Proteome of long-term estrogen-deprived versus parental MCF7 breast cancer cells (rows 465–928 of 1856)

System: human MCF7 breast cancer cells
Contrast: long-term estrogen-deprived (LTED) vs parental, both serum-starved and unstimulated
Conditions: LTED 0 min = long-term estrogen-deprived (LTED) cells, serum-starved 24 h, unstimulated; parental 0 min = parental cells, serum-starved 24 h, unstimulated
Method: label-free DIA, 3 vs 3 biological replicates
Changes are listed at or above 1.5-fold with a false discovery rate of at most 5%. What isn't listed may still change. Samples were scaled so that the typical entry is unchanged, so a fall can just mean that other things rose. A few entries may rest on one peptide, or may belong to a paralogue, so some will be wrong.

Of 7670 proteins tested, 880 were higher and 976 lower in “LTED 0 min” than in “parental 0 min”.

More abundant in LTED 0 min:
RHOC (Rho-related GTP-binding protein RhoC): 2.8x; CENPN (Centromere protein N): 2.8x; MRFAP1 (MORF4 family-associated protein 1): 2.8x; TSC22D4 (TSC22 domain family protein 4): 2.8x; MGST1 (Microsomal glutathione S-transferase 1): 2.8x; SH3KBP1 (SH3 domain-containing kinase-binding protein 1): 2.8x; BRAF (Serine/threonine-protein kinase B-raf): 2.8x; HIBADH (3-hydroxyisobutyrate dehydrogenase, mitochondrial): 2.8x; GNG12 (Guanine nucleotide-binding protein G(I)/G(S)/G(O) subunit gamma-12): 2.8x; AR (Androgen receptor): 2.7x; DOP1B (Protein DOP1B): 2.7x; ATP2A3 (Sarcoplasmic/endoplasmic reticulum calcium ATPase 3): 2.7x; SLC12A2 (Solute carrier family 12 member 2): 2.7x; OXCT1 (Succinyl-CoA:3-ketoacid coenzyme A transferase 1, mitochondrial): 2.7x; H1-4 (Histone H1.4): 2.7x; NFIX (Nuclear factor 1 X-type): 2.7x; RPS6KA5 (Ribosomal protein S6 kinase alpha-5): 2.7x; CHFR (E3 ubiquitin-protein ligase CHFR): 2.7x; VIL1 (Villin-1): 2.7x; NR2F2 (COUP transcription factor 2): 2.7x; ACLY (ATP-citrate synthase): 2.7x; HACD1 (Very-long-chain (3R)-3-hydroxyacyl-CoA dehydratase 1): 2.7x; DMXL2 (DmX-like protein 2): 2.7x; SNX13 (Sorting nexin-13): 2.6x; TMEM181 (Transmembrane protein 181): 2.6x; AKAP12 (A-kinase anchor protein 12): 2.6x; KCNAB2 (Voltage-gated potassium channel subunit beta-2): 2.6x; STBD1 (Starch-binding domain-containing protein 1): 2.6x.
WDR1 (WD repeat-containing protein 1): 2.6x; RAP2C (Ras-related protein Rap-2c): 2.6x; RAPH1 (Ras-associated and pleckstrin homology domains-containing protein 1): 2.6x; SMARCA1 (SWI/SNF-related matrix-associated actin-dependent regulator of chromatin subfamily A member 1): 2.6x; PRRT3 (Proline-rich transmembrane protein 3): 2.6x; SH2D3A (SH2 domain-containing protein 3A): 2.6x; SHANK2 (SH3 and multiple ankyrin repeat domains protein 2): 2.6x; MIOS (GATOR2 complex protein MIOS): 2.6x; TAPT1 (Transmembrane anterior posterior transformation protein 1 homolog): 2.6x; FERMT2 (Fermitin family homolog 2): 2.6x; MAN2B2 (Epididymis-specific alpha-mannosidase): 2.6x; KCTD21 (BTB/POZ domain-containing protein KCTD21): 2.6x; MANBA (Beta-mannosidase): 2.6x; TMSB4X (Thymosin beta-4): 2.6x; SEPSECS (O-phosphoseryl-tRNA(Sec) selenium transferase): 2.6x; OCIAD2 (OCIA domain-containing protein 2): 2.6x; CAMK2D (Calcium/calmodulin-dependent protein kinase type II subunit delta): 2.6x; BZW2 (eIF5-mimic protein 1): 2.6x; PLEKHA7 (Pleckstrin homology domain-containing family A member 7): 2.6x; ZNF595 (Zinc finger protein 595): 2.6x; PLEKHG2 (Pleckstrin homology domain-containing family G member 2): 2.6x; KIF13B (Kinesin-like protein KIF13B): 2.5x; LASP1 (LIM and SH3 domain protein 1): 2.5x; MACF1 (Microtubule-actin cross-linking factor 1, isoforms 1/2/3/4/5): 2.5x; KLHDC2 (Kelch domain-containing protein 2): 2.5x; AIFM2 (Ferroptosis suppressor protein 1): 2.5x; SEMA3C (Semaphorin-3C): 2.5x; PTPRJ (Receptor-type tyrosine-protein phosphatase eta): 2.5x.
CNN2 (Calponin-2): 2.5x; FBP2 (Fructose-1,6-bisphosphatase isozyme 2): 2.5x; SELENBP1 (Methanethiol oxidase): 2.5x; NDRG4 (Protein NDRG4): 2.5x; PYGL (Glycogen phosphorylase, liver form): 2.5x; FAM241B (Protein FAM241B): 2.5x; VAMP7 (Vesicle-associated membrane protein 7): 2.5x; FADS1 (Acyl-CoA (8-3)-desaturase): 2.5x; DCLK1 (Serine/threonine-protein kinase DCLK1): 2.5x; TEDC2 (Tubulin epsilon and delta complex protein 2): 2.5x; NOTCH2 (Neurogenic locus notch homolog protein 2): 2.5x; FAR1 (Fatty acyl-CoA reductase 1): 2.5x; RASEF (Ras and EF-hand domain-containing protein): 2.5x; PPP1R3D (Protein phosphatase 1 regulatory subunit 3D): 2.5x; PXMP2 (Peroxisomal membrane protein 2): 2.5x; EMD (Emerin): 2.5x; GGCT (Gamma-glutamylcyclotransferase): 2.5x; RALB (Ras-related protein Ral-B): 2.5x; CNPY4 (Protein canopy homolog 4): 2.4x; TJAP1 (Tight junction-associated protein 1): 2.4x; ASAP1 (Arf-GAP with SH3 domain, ANK repeat and PH domain-containing protein 1): 2.4x; SYTL2 (Synaptotagmin-like protein 2): 2.4x; KIF22 (Kinesin-like protein KIF22): 2.4x; SLC9A1 (Sodium/hydrogen exchanger 1): 2.4x; TPM4 (Tropomyosin alpha-4 chain): 2.4x; SMPD1 (Sphingomyelin phosphodiesterase): 2.4x; RMDN1 (Regulator of microtubule dynamics protein 1): 2.4x; PLOD3 (Multifunctional procollagen lysine hydroxylase and glycosyltransferase LH3): 2.4x.
TSPAN13 (Tetraspanin-13): 2.4x; NEMP1 (Nuclear envelope integral membrane protein 1): 2.4x; MAL2 (Protein MAL2): 2.4x; RIPK2 (Receptor-interacting serine/threonine-protein kinase 2): 2.4x; PGM1 (Phosphoglucomutase-1): 2.4x; CALCOCO1 (Calcium-binding and coiled-coil domain-containing protein 1): 2.4x; LRCH4 (Leucine-rich repeat and calponin homology domain-containing protein 4): 2.4x; CRYBG1 (Beta/gamma crystallin domain-containing protein 1): 2.4x; HMGCL (Hydroxymethylglutaryl-CoA lyase, mitochondrial): 2.4x; CYP51A1 (Lanosterol 14-alpha demethylase): 2.4x; LACTB (Serine beta-lactamase-like protein LACTB, mitochondrial): 2.4x; MYO6 (Unconventional myosin-VI): 2.4x; NRAS (GTPase NRas): 2.4x; PPFIBP2 (Liprin-beta-2): 2.4x; MTMR1 (Phosphatidylinositol-3-phosphate phosphatase MTMR1): 2.4x; ICA1 (Islet cell autoantigen 1): 2.4x; HSP90AA4P (Putative heat shock protein HSP 90-alpha A4): 2.3x; MYL6B (Myosin light chain 6B): 2.3x; FASN (Fatty acid synthase): 2.3x; RAB28 (Ras-related protein Rab-28): 2.3x; CORO2A (Coronin-2A): 2.3x; GNPNAT1 (Glucosamine 6-phosphate N-acetyltransferase): 2.3x; SLC38A2 (Sodium-coupled neutral amino acid symporter 2): 2.3x; PHF1 (PHD finger protein 1): 2.3x; G6PD (Glucose-6-phosphate 1-dehydrogenase): 2.3x; PODXL (Podocalyxin): 2.3x; PPP1R11 (E3 ubiquitin-protein ligase PPP1R11): 2.3x; PICK1 (PRKCA-binding protein): 2.3x.
POLR1F (DNA-directed RNA polymerase I subunit RPA43): 2.3x; SLC38A1 (Sodium-coupled neutral amino acid symporter 1): 2.3x; UBE2J1 (Ubiquitin-conjugating enzyme E2 J1): 2.3x; OPA3 (Optic atrophy 3 protein): 2.3x; DIP2C (Disco-interacting protein 2 homolog C): 2.3x; EHD4 (EH domain-containing protein 4): 2.3x; NAXD (ATP-dependent (S)-NAD(P)H-hydrate dehydratase): 2.3x; CRBN (Protein cereblon): 2.3x; SVIL (Supervillin): 2.3x; SLCO4A1 (Solute carrier organic anion transporter family member 4A1): 2.3x; INPP4B (Inositol polyphosphate 4-phosphatase type II): 2.3x; ZNF185 (Zinc finger protein 185): 2.2x; PIP5K1C (Phosphatidylinositol 4-phosphate 5-kinase type-1 gamma): 2.2x; SIPA1L3 (Signal-induced proliferation-associated 1-like protein 3): 2.2x; ALDH4A1 (Delta-1-pyrroline-5-carboxylate dehydrogenase, mitochondrial): 2.2x; AP4S1 (AP-4 complex subunit sigma-1): 2.2x; PLXNA3 (Plexin-A3): 2.2x; ARHGAP5 (Rho GTPase-activating protein 5): 2.2x; APOBEC3B (DNA dC->dU-editing enzyme APOBEC-3B): 2.2x; GTPBP2 (GTP-binding protein 2): 2.2x; SEC22B (Vesicle-trafficking protein SEC22b): 2.2x; SPATA20 (Spermatogenesis-associated protein 20): 2.2x; ENPP1 (Ectonucleotide pyrophosphatase/phosphodiesterase family member 1): 2.2x; PHLDA2 (Pleckstrin homology-like domain family A member 2): 2.2x; PRKCA (Protein kinase C alpha type): 2.2x; CUL4B (Cullin-4B): 2.2x; ACTG1 (Actin, cytoplasmic 2): 2.2x; MAZ (Myc-associated zinc finger protein): 2.2x.
CRELD1 (Protein disulfide isomerase CRELD1): 2.2x; SIPA1L1 (Signal-induced proliferation-associated 1-like protein 1): 2.2x; ZNF740 (Zinc finger protein 740): 2.2x; ARHGAP10 (Rho GTPase-activating protein 10): 2.2x; PHGDH (D-3-phosphoglycerate dehydrogenase): 2.2x; ORMDL2 (ORM1-like protein 2): 2.2x; AIF1L (Allograft inflammatory factor 1-like): 2.2x; TMUB1 (Transmembrane and ubiquitin-like domain-containing protein 1): 2.2x; ALAS1 (5-aminolevulinate synthase, non-specific, mitochondrial): 2.2x; AKAP9 (A-kinase anchor protein 9): 2.2x; PRKAB1 (5'-AMP-activated protein kinase subunit beta-1): 2.2x; GALM (Galactose mutarotase): 2.2x; CBX6 (Chromobox protein homolog 6): 2.2x; ZNF865 (Zinc finger protein 865): 2.2x; RIDA (2-iminobutanoate/2-iminopropanoate deaminase): 2.2x; CEP170B (Centrosomal protein of 170 kDa protein B): 2.2x; ZDHHC21 (Palmitoyltransferase ZDHHC21): 2.2x; NSFL1C (NSFL1 cofactor p47): 2.2x; NVL (Nuclear valosin-containing protein-like): 2.2x; NUDT16 (U8 snoRNA-decapping enzyme): 2.2x; SRR (Serine racemase): 2.2x; CTNND2 (Catenin delta-2): 2.2x; ATP6AP1 (V-type proton ATPase subunit S1): 2.2x; VPS50 (Syndetin): 2.2x; PGM3 (Phosphoacetylglucosamine mutase): 2.2x; GPC4 (Glypican-4): 2.1x; SIVA1 (Apoptosis regulatory protein Siva): 2.1x; UGCG (Ceramide glucosyltransferase): 2.1x.
TUBA1C (Tubulin alpha-1C chain): 2.1x; ALDH6A1 (Methylmalonate-semialdehyde/malonate-semialdehyde dehydrogenase [acylating], mitochondrial): 2.1x; RAB6B (Ras-related protein Rab-6B): 2.1x; CGN (Cingulin): 2.1x; CCDC14 (Coiled-coil domain-containing protein 14): 2.1x; ZDHHC6 (Palmitoyltransferase ZDHHC6): 2.1x; NBEA (Neurobeachin): 2.1x; SH3BGRL (Adapter SH3BGRL): 2.1x; ENO2 (Gamma-enolase): 2.1x; CSRP1 (Cysteine and glycine-rich protein 1): 2.1x; MVD (Diphosphomevalonate decarboxylase): 2.1x; MAP3K20 (Mitogen-activated protein kinase kinase kinase 20): 2.1x; LAGE3 (EKC/KEOPS complex subunit LAGE3): 2.1x; FKBP2 (Peptidyl-prolyl cis-trans isomerase FKBP2): 2.1x; TUFT1 (Tuftelin): 2.1x; GSTCD (Glutathione S-transferase C-terminal domain-containing protein): 2.1x; RPS27L (Ribosomal protein eS27-like): 2.1x; MAFG (Transcription factor MafG): 2.1x; ZFAND3 (AN1-type zinc finger protein 3): 2.1x; ZXDC (Zinc finger protein ZXDC): 2.1x; RIPOR1 (Rho family-interacting cell polarization regulator 1): 2.1x; DIP2B (Disco-interacting protein 2 homolog B): 2.1x; BTD (Biotinidase): 2.1x; PRKCD (Protein kinase C delta type): 2.1x; RAB5A (Ras-related protein Rab-5A): 2.1x; SLC39A6 (Zinc transporter ZIP6): 2.1x; WDR37 (WD repeat-containing protein 37): 2.1x; PEX7 (Peroxisomal targeting signal 2 receptor): 2.1x.
AP1G2 (AP-1 complex subunit gamma-like 2): 2.1x; RAPGEF1 (Rap guanine nucleotide exchange factor 1): 2.1x; AKT1 (RAC-alpha serine/threonine-protein kinase): 2.1x; SQLE (Squalene monooxygenase): 2.1x; ZNF22 (Zinc finger protein 22): 2.1x; USP11 (Ubiquitin carboxyl-terminal hydrolase 11): 2.1x; WDR44 (WD repeat-containing protein 44): 2.1x; PRKAA1 (5'-AMP-activated protein kinase catalytic subunit alpha-1): 2.1x; HSD17B12 (Very-long-chain 3-oxoacyl-CoA reductase): 2.1x; CCDC88C (Protein Daple): 2.1x; HS6ST2 (Heparan-sulfate 6-O-sulfotransferase 2): 2x; PAFAH2 (Platelet-activating factor acetylhydrolase 2, cytoplasmic): 2x; GALNT10 (Polypeptide N-acetylgalactosaminyltransferase 10): 2x; FBXO4 (F-box only protein 4): 2x; RTL8A (Retrotransposon Gag-like protein 8A): 2x; BET1 (BET1 homolog): 2x; PITPNB (Phosphatidylinositol transfer protein beta isoform): 2x; ACTB (Actin, cytoplasmic 1): 2x; CD63 (CD63 antigen): 2x; ICE1 (Little elongation complex subunit 1): 2x; WDR76 (WD repeat-containing protein 76): 2x.

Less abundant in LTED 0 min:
UXT (Protein UXT): 2.9x; FMN1 (Formin-1): 2.9x; TMEM186 (Transmembrane protein 186): 2.9x; P4HA2 (Prolyl 4-hydroxylase subunit alpha-2): 2.9x; TRIM59 (Tripartite motif-containing protein 59): 2.9x; ALG11 (GDP-Man:Man(3)GlcNAc(2)-PP-Dol alpha-1,2-mannosyltransferase): 2.9x; TTC31 (Tetratricopeptide repeat protein 31): 2.9x; MZT2A (Mitotic-spindle organizing protein 2A): 2.9x; LDHD (Probable D-lactate dehydrogenase, mitochondrial): 2.9x; HEXB (Beta-hexosaminidase subunit beta): 2.8x; LONRF2 (LON peptidase N-terminal domain and RING finger protein 2): 2.8x; S100A6 (Protein S100-A6): 2.8x; PPM1E (Protein phosphatase 1E): 2.8x; DOHH (Deoxyhypusine hydroxylase): 2.8x; EIF2AK2 (Interferon-induced, double-stranded RNA-activated protein kinase): 2.8x; COPG2 (Coatomer subunit gamma-2): 2.8x; SORL1 (Sortilin-related receptor): 2.8x; TOR3A (Torsin-3A): 2.8x; STX8 (Syntaxin-8): 2.8x; DNA2 (DNA replication ATP-dependent helicase/nuclease DNA2): 2.8x; ALG8 (Dolichyl pyrophosphate Glc1Man9GlcNAc2 alpha-1,3-glucosyltransferase): 2.8x; ASH1L (Histone-lysine N-methyltransferase ASH1L): 2.8x.
BAG3 (BAG family molecular chaperone regulator 3): 2.8x; PPP3CB (Serine/threonine-protein phosphatase 2B catalytic subunit beta isoform): 2.8x; R3HDM2 (R3H domain-containing protein 2): 2.8x; SNRPB (Small nuclear ribonucleoprotein-associated proteins B and B'): 2.7x; CHCHD7 (Coiled-coil-helix-coiled-coil-helix domain-containing protein 7): 2.7x; CTSH (Pro-cathepsin H): 2.7x; TPBG (Trophoblast glycoprotein): 2.7x; HECW2 (E3 ubiquitin-protein ligase HECW2): 2.7x; CDKN2AIP (CDKN2A-interacting protein): 2.7x; GGH (Gamma-glutamyl hydrolase): 2.7x; SULT2B1 (Sulfotransferase 2B1): 2.7x; SLC38A10 (Solute carrier family 38 member 10): 2.7x; CHPT1 (Cholinephosphotransferase 1): 2.7x; SLC25A4 (ADP/ATP translocase 1): 2.7x; GLRX (Glutaredoxin-1): 2.7x; KAT6B (Histone acetyltransferase KAT6B): 2.7x; PSRC1 (Proline/serine-rich coiled-coil protein 1): 2.7x; SCIN (Scinderin): 2.7x; CRTC2 (CREB-regulated transcription coactivator 2): 2.7x; TCIRG1 (V-type proton ATPase 116 kDa subunit a 3): 2.7x; VANGL1 (Vang-like protein 1): 2.6x; ARMC6 (Armadillo repeat-containing protein 6): 2.6x.
TLCD1 (TLC domain-containing protein 1): 2.6x; YBX2 (Y-box-binding protein 2): 2.6x; ZNF773 (Zinc finger protein 773): 2.6x; CDK18 (Cyclin-dependent kinase 18): 2.6x; GALNS (N-acetylgalactosamine-6-sulfatase): 2.6x; NENF (Neudesin): 2.6x; CERS6 (Ceramide synthase 6): 2.6x; ATP2B4 (Plasma membrane calcium-transporting ATPase 4): 2.6x; URI1 (Unconventional prefoldin RPB5 interactor 1): 2.6x; ERAL1 (GTPase Era, mitochondrial): 2.6x; TMA16 (Translation machinery-associated protein 16): 2.6x; SDHB (Succinate dehydrogenase [ubiquinone] iron-sulfur subunit, mitochondrial): 2.6x; TMEM134 (Transmembrane protein 134): 2.6x; SDHC (Succinate dehydrogenase cytochrome b560 subunit, mitochondrial): 2.6x; FAM118B (Protein FAM118B): 2.6x; DEGS2 (Sphingolipid delta(4)-desaturase/C4-monooxygenase DES2): 2.5x; SHROOM3 (Protein Shroom3): 2.5x; COBL (Protein cordon-bleu): 2.5x; TXNIP (Thioredoxin-interacting protein): 2.5x; GLG1 (Golgi apparatus protein 1): 2.5x; FRMD8 (FERM domain-containing protein 8): 2.5x; ADGRE5 (Adhesion G protein-coupled receptor E5): 2.5x.
MAGED4 (Melanoma-associated antigen D4): 2.5x; ZBTB41 (Zinc finger and BTB domain-containing protein 41): 2.5x; SPTBN2 (Spectrin beta chain, non-erythrocytic 2): 2.5x; SUN2 (SUN domain-containing protein 2): 2.5x; CPPED1 (Serine/threonine-protein phosphatase CPPED1): 2.5x; SDHD (Succinate dehydrogenase [ubiquinone] cytochrome b small subunit, mitochondrial): 2.5x; TFAP2C (Transcription factor AP-2 gamma): 2.5x; GDPD1 (Lysophospholipase D GDPD1): 2.5x; LDAH (Lipid droplet-associated hydrolase): 2.5x; TIGAR (Fructose-2,6-bisphosphatase TIGAR): 2.5x; CUX1 (Homeobox protein cut-like 1): 2.5x; TAB3 (TGF-beta-activated kinase 1 and MAP3K7-binding protein 3): 2.5x; RTEL1 (Regulator of telomere elongation helicase 1): 2.5x; OIP5 (Protein Mis18-beta): 2.5x; HENMT1 (Small RNA 2'-O-methyltransferase): 2.4x; KDELR3 (ER lumen protein-retaining receptor 3): 2.4x; TAPBP (Tapasin): 2.4x; KCTD3 (BTB/POZ domain-containing protein KCTD3): 2.4x; NECTIN4 (Nectin-4): 2.4x; PTPN3 (Tyrosine-protein phosphatase non-receptor type 3): 2.4x; SELENOO (Protein adenylyltransferase SelO, mitochondrial): 2.4x; SECISBP2L (Selenocysteine insertion sequence-binding protein 2-like): 2.4x.
GEMIN5 (Gem-associated protein 5): 2.4x; MAP2K6 (Dual specificity mitogen-activated protein kinase kinase 6): 2.4x; VAMP8 (Vesicle-associated membrane protein 8): 2.4x; KDM4B (Lysine-specific demethylase 4B): 2.4x; APRT (Adenine phosphoribosyltransferase): 2.4x; CLDN3 (Claudin-3): 2.4x; ABHD11 (sn-1-specific diacylglycerol lipase ABHD11): 2.4x; ING2 (Inhibitor of growth protein 2): 2.4x; ITGB1 (Integrin beta-1): 2.4x; C6orf132 (Uncharacterized protein C6orf132): 2.4x; PMS2CL (Protein PMS2CL): 2.4x; SLC5A6 (Sodium-dependent multivitamin transporter): 2.4x; RIN1 (Ras and Rab interactor 1): 2.4x; GALK1 (Galactokinase): 2.3x; CASP8 (Caspase-8): 2.3x; RWDD4 (RWD domain-containing protein 4): 2.3x; NHSL1 (NHS-like protein 1): 2.3x; PLD2 (Phospholipase D2): 2.3x; UQCRQ (Cytochrome b-c1 complex subunit 8): 2.3x; PLCB1 (1-phosphatidylinositol 4,5-bisphosphate phosphodiesterase beta-1): 2.3x; JRK (Jerky protein homolog): 2.3x; CPD (Carboxypeptidase D): 2.3x.
ERAP1 (Endoplasmic reticulum aminopeptidase 1): 2.3x; LAMB1 (Laminin subunit beta-1): 2.3x; ZFX (Zinc finger X-chromosomal protein): 2.3x; ERLIN1 (Erlin-1): 2.3x; TFB2M (Dimethyladenosine transferase 2, mitochondrial): 2.3x; SHPK (Sedoheptulokinase): 2.3x; RBFA (Putative ribosome-binding factor A, mitochondrial): 2.3x; GFRA1 (GDNF family receptor alpha-1): 2.3x; UTP20 (Small subunit processome component 20 homolog): 2.3x; CDT1 (DNA replication factor Cdt1): 2.3x; ATP5PF (ATP synthase peripheral stalk subunit F6, mitochondrial): 2.3x; LTBP1 (Latent-transforming growth factor beta-binding protein 1): 2.3x; YARS2 (Tyrosine--tRNA ligase, mitochondrial): 2.3x; ATG9A (Autophagy-related protein 9A): 2.3x; SNX24 (Sorting nexin-24): 2.3x; MED12L (Mediator of RNA polymerase II transcription subunit 12-like protein): 2.3x; TMEM263 (Transmembrane protein 263): 2.3x; FTL (Ferritin light chain): 2.3x; PGM5 (Phosphoglucomutase-like protein 5): 2.3x; GLUD2 (Glutamate dehydrogenase 2, mitochondrial): 2.2x; PSMB10 (Proteasome subunit beta type-10): 2.2x; ZNF330 (Zinc finger protein 330): 2.2x.
STARD13 (StAR-related lipid transfer protein 13): 2.2x; EVPL (Envoplakin): 2.2x; P4HTM (Transmembrane prolyl 4-hydroxylase): 2.2x; GPSM2 (G-protein-signaling modulator 2): 2.2x; EPHX2 (Bifunctional epoxide hydrolase 2): 2.2x; ZNF7 (Zinc finger protein 7): 2.2x; HCFC2 (Host cell factor 2): 2.2x; POLL (DNA polymerase lambda): 2.2x; TMEM120A (Transmembrane protein 120A): 2.2x; SYNE1 (Nesprin-1): 2.2x; TMBIM6 (Bax inhibitor 1): 2.2x; NHERF1 (Na(+)/H(+) exchange regulatory cofactor NHE-RF1): 2.2x; FAM174B (Membrane protein FAM174B): 2.2x; KMT5C (Histone-lysine N-methyltransferase KMT5C): 2.2x; ENDOD1 (Endonuclease domain-containing 1 protein): 2.2x; NEK1 (Serine/threonine-protein kinase Nek1): 2.2x; MICU1 (Calcium uptake protein 1, mitochondrial): 2.2x; ANO6 (Anoctamin-6): 2.2x; SLC39A1 (Zinc transporter ZIP1): 2.1x; ATF2 (Cyclic AMP-dependent transcription factor ATF-2): 2.1x; COX19 (Cytochrome c oxidase assembly protein COX19): 2.1x; C1QBP (Complement component 1 Q subcomponent-binding protein, mitochondrial): 2.1x.
ZNF250 (Zinc finger protein 250): 2.1x; GBA1 (Lysosomal acid glucosylceramidase): 2.1x; AUP1 (Lipid droplet-regulating VLDL assembly factor AUP1): 2.1x; ATF7IP (Activating transcription factor 7-interacting protein 1): 2.1x; DUSP23 (Dual specificity protein phosphatase 23): 2.1x; UTP25 (U3 small nucleolar RNA-associated protein 25 homolog): 2.1x; SPRYD7 (SPRY domain-containing protein 7): 2.1x; RNF167 (E3 ubiquitin-protein ligase RNF167): 2.1x; CTSD (Cathepsin D): 2.1x; DLG5 (Disks large homolog 5): 2.1x; SUFU (Suppressor of fused homolog): 2.1x; EPS8L1 (Epidermal growth factor receptor kinase substrate 8-like protein 1): 2.1x; TTC38 (Tetratricopeptide repeat protein 38): 2.1x; ALG6 (Dolichyl pyrophosphate Man9GlcNAc2 alpha-1,3-glucosyltransferase): 2.1x; ARNT (Aryl hydrocarbon receptor nuclear translocator): 2.1x; ELP5 (Elongator complex protein 5): 2.1x; GATAD2A (Transcriptional repressor p66-alpha): 2.1x; GATAD2B (Transcriptional repressor p66-beta): 2.1x; ECSIT (Evolutionarily conserved signaling intermediate in Toll pathway, mitochondrial): 2.1x; DUS3L (tRNA-dihydrouridine(47) synthase [NAD(P)(+)]-like): 2.1x; TCF25 (Ribosome quality control complex subunit TCF25): 2.1x; HTRA2 (Serine protease HTRA2, mitochondrial): 2.1x.
TACC2 (Transforming acidic coiled-coil-containing protein 2): 2.1x; MAOA (Amine oxidase [flavin-containing] A): 2.1x; UBQLN4 (Ubiquilin-4): 2.1x; MSTO1 (Protein misato homolog 1): 2.1x; SLC25A21 (Mitochondrial 2-oxodicarboxylate carrier): 2.1x; SAMHD1 (Deoxynucleoside triphosphate triphosphohydrolase SAMHD1): 2.1x; TGFB1 (Transforming growth factor beta-1 proprotein): 2.1x; RNASET2 (Ribonuclease T2): 2.1x; SUGP2 (SURP and G-patch domain-containing protein 2): 2.1x; ALG12 (Dol-P-Man:Man(7)GlcNAc(2)-PP-Dol alpha-1,6-mannosyltransferase): 2.1x; UBE3C (Ubiquitin-protein ligase E3C): 2.1x; DDX49 (Probable ATP-dependent RNA helicase DDX49): 2.1x; CD47 (Leukocyte surface antigen CD47): 2.1x; CPT1A (Carnitine O-palmitoyltransferase 1, liver isoform): 2.1x; SIAE (Sialate O-acetylesterase): 2x; RTKN (Rhotekin): 2x; JPT1 (Jupiter microtubule associated homolog 1): 2x; TXLNG (Gamma-taxilin): 2x; ITGB3 (Integrin beta-3): 2x; TPD52L1 (Tumor protein D53): 2x; GTF2A1 (Transcription initiation factor IIA subunit 1): 2x; ADAR (Double-stranded RNA-specific adenosine deaminase): 2x.
NEK6 (Serine/threonine-protein kinase Nek6): 2x; IFRD2 (Interferon-related developmental regulator 2): 2x; TMT1B (Thiol S-methyltransferase TMT1B): 2x; CAST (Calpastatin): 2x; HDAC2 (Histone deacetylase 2): 2x; SIX5 (Homeobox protein SIX5): 2x; FABP5 (Fatty acid-binding protein 5): 2x; QSOX2 (Sulfhydryl oxidase 2): 2x; GUSB (Beta-glucuronidase): 2x; GCA (Grancalcin): 2x; GM2A (Ganglioside GM2 activator): 2x; VPS35L (VPS35 endosomal protein-sorting factor-like): 2x; MTA3 (Metastasis-associated protein MTA3): 2x; ZFAND5 (AN1-type zinc finger protein 5): 2x; NAB2 (NGFI-A-binding protein 2): 2x; TMX3 (Protein disulfide-isomerase TMX3): 2x; ZNRF1 (E3 ubiquitin-protein ligase ZNRF1): 2x; EPC1 (Enhancer of polycomb homolog 1): 2x; BAIAP2 (BAR/IMD domain-containing adapter protein 2): 2x.

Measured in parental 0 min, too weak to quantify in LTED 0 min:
IL24 (Interleukin-24): 3/3 replicates; ZNF14 (Zinc finger protein 14): 3/3 replicates; ARHGEF19 (Rho guanine nucleotide exchange factor 19): 3/3 replicates; CCDC71 (Coiled-coil domain-containing protein 71): 3/3 replicates; LPCAT2 (Lysophosphatidylcholine acyltransferase 2): 3/3 replicates; SLC4A10 (Sodium-driven chloride bicarbonate exchanger): 3/3 replicates; PSEN2 (Presenilin-2): 3/3 replicates; MXRA7 (Matrix-remodeling-associated protein 7): 3/3 replicates; DDX60L (Probable ATP-dependent RNA helicase DDX60-like): 3/3 replicates; FURIN (Furin): 3/3 replicates; PRKD3 (Serine/threonine-protein kinase D3): 3/3 replicates; NTN1 (Netrin-1): 3/3 replicates; ARHGAP45 (Rho GTPase-activating protein 45): 3/3 replicates; IL1RN (Interleukin-1 receptor antagonist protein): 3/3 replicates; MPPED1/MPPED2 (Metallophosphoesterase domain-containing protein 1): 3/3 replicates.
CHRM1 (Muscarinic acetylcholine receptor M1): 3/3 replicates; ADIPOR1 (Adiponectin receptor protein 1): 3/3 replicates; SOX3 (Transcription factor SOX-3): 3/3 replicates; ING4 (Inhibitor of growth protein 4): 3/3 replicates; SELENOK (Selenoprotein K): 3/3 replicates; GLS2 (Glutaminase liver isoform, mitochondrial): 3/3 replicates; BRCA2 (Breast cancer type 2 susceptibility protein): 3/3 replicates; ZNF354A (Zinc finger protein 354A): 3/3 replicates; SRD5A3 (Polyprenal reductase): 3/3 replicates; CNK3/IPCEF1/CNKSR3 (CNK3/IPCEF1 fusion protein): 3/3 replicates; PLEKHO1 (Pleckstrin homology domain-containing family O member 1): 3/3 replicates; HLX (H2.0-like homeobox protein): 3/3 replicates; SDK2 (Protein sidekick-2): 3/3 replicates; C11orf96 (Uncharacterized protein C11orf96): 3/3 replicates; AP3B2 (AP-3 complex subunit beta-2): 3/3 replicates.